# MAPKAPK5, MAP kinase-activated protein kinase 5, Homo sapiens [Q8IW41]

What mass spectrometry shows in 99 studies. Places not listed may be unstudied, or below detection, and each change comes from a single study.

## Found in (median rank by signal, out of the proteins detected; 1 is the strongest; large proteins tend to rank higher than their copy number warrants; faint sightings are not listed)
- iPSC-derived dopaminergic neurons	no. 530 of 8800 (1 study)
- A431 cells	no. 1400 of 7900 (1 study)
- melanoma cells	no. 1500 of 7400 (1 study)
- NCI-H1975 cells	no. 1700 of 7900 (1 study)
- EBC-1 cells	no. 1900 of 7100 (1 study)
- LPS141 cells	no. 2100 of 8200 (1 study)
- SK-MEL-2 cells	no. 2200 of 8000 (1 study)
- SK-MEL-147 cells	no. 2200 of 8000 (1 study)
- DLD-1 cells	no. 2600 of 7800 (2 studies, 2400 to 2900)
- NCI-H2030 cells	no. 2700 of 7900 (1 study)
- BLM cells	no. 2700 of 7700 (1 study)
- MEG-01 cells	no. 2700 of 7400 (1 study)
- Jurkat cells	no. 2800 of 7500 (3 studies, 2200 to 4100)
- Flp-In 293 cells	no. 2900 of 7700 (1 study)
- prostate cancer cells	no. 3200 of 8400 (2 studies, 3100 to 3200)
- H460 cells	no. 2800 of 6500 (1 study)
- THP-1 macrophages	no. 2300 of 4100 (2 studies, 1700 to 2800)
- cancer cell lines	no. 3100 of 7300 (1 study)
- NCI-H1568 cells	no. 3300 of 7200 (1 study)
- iPSC-derived neurons	no. 3400 of 7500 (2 studies, 3200 to 3700)
- K562 cells	no. 3400 of 7200 (6 studies, 1300 to 5300)
- HBEC3-KT cells	no. 2800 of 4600 (1 study)
- SEM cells	no. 3700 of 8100 (1 study)
- HK-2 cells (Homo sapiens with Severe acute respiratory syndrome coronavirus 2)	no. 2800 of 4300 (1 study)
- glioma stem cells	no. 3600 of 7000 (1 study)
- A-498 cells	no. 3700 of 7400 (1 study)
- HAP1 cells	no. 3700 of 7100 (5 studies, 3100 to 3900)
- MV4-11 cells	no. 3800 of 7400 (1 study)
- KM12C cells	no. 3700 of 6800 (1 study)
- A549 cells	no. 4000 of 7800 (2 studies, 2600 to 5300)
- HMy2.C1R cells	no. 4000 of 7700 (1 study)
- embryonic stem cells	no. 3800 of 7200 (1 study)
- HaCaT cells	no. 4200 of 8400 (1 study)
- MM.1S cells	no. 3400 of 5400 (1 study)
- KM12 cells	no. 3900 of 6700 (1 study)
- SW480 cells	no. 3900 of 6700 (2 studies, 3600 to 4100)
- Merkel cell carcinoma xenograft tumor (Homo sapiens with Mus musculus)	no. 4900 of 11000 (1 study)
- foreskin fibroblasts	no. 3300 of 4800 (1 study)
- WM239A cells	no. 4000 of 7200 (1 study)
- KM12L4a cells	no. 3600 of 5600 (1 study)
- SK-N-BE(2) cells	no. 4200 of 7600 (1 study)
- A375 cells	no. 3800 of 6200 (1 study)
- head and neck squamous cell carcinoma tumor	no. 4600 of 9200 (1 study)
- SW620 cells	no. 4100 of 6800 (1 study)
- prostate cancer organoids	no. 4300 of 7100 (1 study)
- NCI-H929 cells	no. 4800 of 8500 (1 study)
- HEK293 cells	no. 4500 of 7300 (7 studies, 2400 to 5900)
- MCF-7 cells	no. 4700 of 7600 (4 studies, 2000 to 5000)
- MDA-MB-231 cells	no. 4300 of 6400 (5 studies, 2100 to 6300)
- LS1034 cells	no. 4800 of 7900 (1 study)
- Huh7 cells (Homo sapiens with Severe acute respiratory syndrome coronavirus 2)	no. 4700 of 7600 (1 study)
- Huh7 cells	no. 4700 of 7600 (1 study)
- KM12SM cells	no. 4500 of 6700 (1 study)
- Ramos cells	no. 4500 of 6600 (1 study)
- JJN-3 cells	no. 5100 of 8400 (1 study)
- TT cells	no. 5000 of 8100 (1 study)
- PANC-1 cells	no. 5200 of 8600 (1 study)
- 1321N1 cells	no. 5800 of 11000 (1 study)
- KCNR cells	no. 5300 of 8700 (1 study)
- urothelial cells	no. 4900 of 7500 (1 study)
- placenta barrier model	no. 4800 of 7000 (1 study)
- PC-3 cells	no. 5200 of 8300 (2 studies, 4600 to 5800)
- embryoid bodies	no. 5600 of 9500 (1 study)
- GAMG cells	no. 4900 of 7400 (1 study)
- urothelial cells (Homo sapiens with BK polyomavirus)	no. 5000 of 7500 (1 study)
- SH-SY5Y cells	no. 5100 of 7500 (1 study)
- induced pluripotent stem cells	no. 5300 of 8000 (5 studies, 5000 to 5500)
- NALM-6 cells	no. 5500 of 8100 (1 study)
- Mast97 cells	no. 5700 of 8700 (1 study)
- MAST109 cells	no. 5700 of 8700 (1 study)
- iPSC-derived neural cells	no. 5600 of 8300 (1 study)
- trophectoderm-like cells	no. 5800 of 8600 (1 study)
- endothelial colony forming cells	no. 5800 of 8300 (1 study)
- iPSC-derived macrophages	no. 6200 of 9100 (1 study)
- HCT116 cells	no. 6800 of 11000 (1 study)
- LS180 cells	no. 7600 of 11000 (1 study)

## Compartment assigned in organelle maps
- cytosol	HEK293 cells

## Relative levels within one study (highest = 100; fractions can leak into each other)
- SUM185PE cells 100, MDA-MB-231 cells 69, HCC1599 cells 68, MDA-MB-468 cells 61, down to BT-549 cells 53
- K562 cells 100, A431 cells 92, NCI-H1975 cells 68, MCF7 cells 57, down to BLM cells 32

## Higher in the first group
- 5 µM FRB44 vs untreated [patient-derived GNS166 glioma stem cells cultured as adherent neural stem cell cultures]: 2.2× (n=4)
- 5 µM FRB56 vs untreated [patient-derived GNS166 glioma stem cells cultured as adherent neural stem cell cultures]: 1.9× (n=4)
- HBO1 overexpression vs empty vector [human HEK293T cells]: quantified only in HBO1 overexpression (n=3)
- 8 uM Bortezomib (4 h) vs untreated, senescent cells [human IMR90 lung fibroblasts]: 1.7× (n=4)
- day 21 of differentiation vs day 0 iPSCs [human Ff-I01 iPSCs differentiated into hepatocyte-like cells in 2D culture]: 1.8× (n=3)
- JWJ-01-306 (3 days) vs DMSO [human pancreatic ductal adenocarcinoma cells]: 4.4× (n=3)
- 12 h after enzymatic dissociation vs undissociated monolayer [human induced pluripotent stem cell-derived retinal pigment epithelium monolayers]: 1.4× (n=3)
- 48 h after enzymatic dissociation vs undissociated monolayer [human induced pluripotent stem cell-derived retinal pigment epithelium monolayers]: 1.6× (n=3)

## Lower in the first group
- BRAF inhibitor-resistant vs sensitive A375 cells [human A375 melanoma cells]: 2× (n=3)
- adrenocortical tumour vs normal adrenal tissue [adrenal gland tissue from children]: 2× (n=32)
- day 70 vs day 0 of differentiation [human cerebral organoids derived from stem cells]: 1.4× (n=4)
- day 120 vs day 0 of differentiation [human cerebral organoids derived from stem cells]: 1.3× (n=4)
- embryoid body differentiation vs undifferentiated stem cells [embryoid bodies differentiated from human HS980 embryonic stem cells vs human HS980 embryonic stem cells]: 1.5× (n=3)
- gefitinib-resistant HCC827/GR vs parental HCC827 [human HCC827 lung adenocarcinoma cells]: 1.9× (n=3)
- hypoxia (1% O2, 1 week) vs normoxia (21% O2) [human HEK293 wild-type cells]: quantified only in Normoxia (n=3)
- replicative senescence vs proliferative [human IMR90 lung fibroblasts]: 1.8× (n=4)
- day 28 of neuronal differentiation vs undifferentiated iPSCs [human KOLF2.1J iPSCs differentiated into neurons in culture]: 1.7× (n=5)
- day 7 of differentiation vs day 0 iPSCs [human Ff-I01 iPSCs differentiated into hepatocyte-like cells in 2D culture]: 1.8× (n=3)
- day 9 of differentiation vs day 0 iPSCs [human Ff-I01 iPSCs differentiated into hepatocyte-like cells in 2D culture]: 1.6× (n=3)
- day 11 of differentiation vs day 0 iPSCs [human Ff-I01 iPSCs differentiated into hepatocyte-like cells in 2D culture]: 1.7× (n=3)
- lung tumor vs normal tumor-adjacent tissue [lung tissue of non-small cell lung cancer patients]: 1.6× (n=25)
- doxycycline-induced CDS2 knockout vs DMSO vehicle [human OMM2.5 uveal melanoma cells expressing Cas9 with a doxycycline-inducible CDS2 sgRNA]: 1.3× (n=3)
- PRLX-93936 (500 nM, 10 h) vs DMSO [human PANC-1 pancreatic cancer cells]: 1.9× (n=3)
- CTCF degradation by IAA (48 h) vs untreated [human SEM B-cell acute lymphoblastic leukemia cells carrying an auxin-inducible degron on CTCF]: 1.4× (n=3)
- 10 µM TBBPS vs DMSO (8 days) [in vitro differentiated human SGBS adipocytes]: 1.5× (n=4)

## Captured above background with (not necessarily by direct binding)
- FLAG-SMG5 pull-down vs FLAG control [anti-FLAG pull-downs from doxycycline-induced human Flp-In T-REx 293 stable cell lines]: 2× (n=4)
- GFP-TRIB3 C-terminal deletion pull-down vs GFP alone [anti-GFP pull-downs from human HEK293T cells transiently expressing GFP-fusion proteins]: quantified only in TRIB3 dC (n=3)
- 1 µM XO44 probe vs no probe (DMSO only) [XO44 probe pull-downs from human MV4-11 cells]: quantified only in Probe only (n=2)

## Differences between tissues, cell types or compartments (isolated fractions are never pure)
- nucleus vs cytosol, resting cells [Homo sapiens CD4+ T cells]: 8.4× lower (n=3)
- membrane/organelle fraction vs cytosol, resting cells [Homo sapiens CD4+ T cells]: 3.6× lower (n=3)
- cultured fibroblasts vs cultured keratinocytes [Homo sapiens]: 1.8× lower (n=5)

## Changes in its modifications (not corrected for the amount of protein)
- S212 phosphorylation (Q8IW41): 10% serum (10 min) vs untreated [human cardiac myocytes (HCM) in culture]: 31× higher (n=4)
- S354 phosphorylation (Q8IW41): 10% serum (10 min) vs untreated [human HaCaT cells]: 3.2× higher (n=4)
- S472 phosphorylation (Q8IW41): cisplatin for 24 h vs untreated, V5 control cells [human OVCAR5 ovarian cancer cells]: 2.3× higher (n=4)
- S472 phosphorylation (Q8IW41): DYRK1B-SFB overexpression (doxycycline, 36 h) vs DYRK1B control line [human RPE1 epithelial cells]: 1.4× higher (n=2)
- T182 phosphorylation (Q8IW41): 10% serum (10 min) vs untreated [human DLD-1 cells]: 1.6× higher (n=4)
- Y216 phosphorylation (Q8IW41): 10% serum (10 min) vs untreated [human MIA PaCa-2 cells]: 80× higher (n=4)